== TECR Trans-2,3-enoyl-CoA reductase in Felis catus ==

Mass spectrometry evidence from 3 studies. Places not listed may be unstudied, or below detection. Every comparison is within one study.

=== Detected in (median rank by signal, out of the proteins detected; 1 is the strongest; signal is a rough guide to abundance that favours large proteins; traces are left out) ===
skeletal muscle  #820 of 2100 (1 study)
oocytes  #1600 of 3200 (1 study)
renal cortex  #1500 of 2600 (1 study)